Title: Effect of cell-free amniotic fluid on the proteome of human LX2 hepatic stellate cells

Human LX2 hepatic stellate cells were cultured in serum-free medium with or without 25% full-term, cell-free human amniotic fluid, with no added TGF-β. Amniotic fluid is a protein-rich fluid that promotes wound repair and dampens fibroblast activation. The study tests it as a potential anti-fibrotic treatment for the liver.

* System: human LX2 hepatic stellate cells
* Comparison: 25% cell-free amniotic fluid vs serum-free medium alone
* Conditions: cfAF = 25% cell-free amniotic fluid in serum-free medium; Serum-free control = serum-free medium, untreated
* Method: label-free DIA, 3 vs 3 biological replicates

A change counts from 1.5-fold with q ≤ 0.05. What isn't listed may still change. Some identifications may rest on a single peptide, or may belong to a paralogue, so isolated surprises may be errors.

Of 7438 proteins tested, 10 were higher and 19 lower in “cfAF” than in “Serum-free control”.

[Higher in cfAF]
PER1 (Period circadian protein homolog 1) [O15534]: 3.7×, 3/3 agree; EFEMP1 (EGF-containing fibulin-like extracellular matrix protein 1) [Q12805]: 3.3×, 3/3 agree; CRISPLD2 (Cysteine-rich secretory protein LCCL domain-containing 2) [Q9H0B8]: 2.6×, 3/3 agree; CCDC80 (Coiled-coil domain-containing protein 80) [Q76M96]: 2.2×, 3/3 agree; LAMA4 (Laminin subunit alpha-4) [Q16363]: 1.8×, 3/3 agree; THBS1 (Thrombospondin-1) [P07996]: 1.7×, 3/3 agree; FBN2 (Fibrillin-2) [P35556]: 1.6×, 3/3 agree; DNAJB4 (DnaJ homolog subfamily B member 4) [Q9UDY4]: 1.6×, 3/3 agree; SERPINE2 (Glia-derived nexin) [P07093]: 1.6×, 3/3 agree; IRS2 (Insulin receptor substrate 2) [Q9Y4H2]: 1.5×, 3/3 agree.

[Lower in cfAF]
COL5A1 (Collagen alpha-1(V) chain) [P20908]: 11×, 3/3 agree; ENO3 (Beta-enolase) [P13929]: 5.4×, 3/3 agree; COL1A1 (Collagen alpha-1(I) chain) [P02452]: 2.8×, 3/3 agree; COL3A1 (Collagen alpha-1(III) chain) [P02461]: 2.6×, 3/3 agree; TMEM109 (Voltage-gated monoatomic cation channel TMEM109) [Q9BVC6]: 2.5×, 3/3 agree; COL18A1 (Collagen alpha-1(XVIII) chain) [P39060]: 2×, 3/3 agree; COL12A1 (Collagen alpha-1(XII) chain) [Q99715]: 2×, 3/3 agree; TMEM200A (Transmembrane protein 200A) [Q86VY9]: 2×, 3/3 agree; ANTXR2 (Anthrax toxin receptor 2) [P58335]: 2×, 3/3 agree; GJA1 (Gap junction alpha-1 protein) [P17302]: 1.8×, 3/3 agree; DCBLD2 (Discoidin, CUB and LCCL domain-containing protein 2) [Q96PD2]: 1.8×, 3/3 agree; COL6A3 (Collagen alpha-3(VI) chain) [P12111]: 1.8×, 3/3 agree; VIM (Vimentin) [P08670]: 1.7×, 3/3 agree; TMSB10 (Thymosin beta-10) [P63313]: 1.6×, 3/3 agree; HSPE1 (10 kDa heat shock protein, mitochondrial) [P61604]: 1.6×, 3/3 agree; PRNP (Major prion protein) [P04156]: 1.6×, 3/3 agree; CAVIN3 (Caveolae-associated protein 3) [Q969G5]: 1.6×, 3/3 agree; PFDN1 (Prefoldin subunit 1) [O60925]: 1.5×, 3/3 agree; APLP2 (Amyloid beta precursor like protein 2) [Q06481]: 1.5×, 3/3 agree.

The proteins that fall include fibrillar and other collagens: COL5A1, COL1A1, COL3A1, COL12A1 and COL18A1. Vimentin, a marker of the activated mesenchymal state, also falls. Because the cells were bathed in a protein-rich fluid, some proteins that rise may partly come from the amniotic fluid itself rather than from the cells.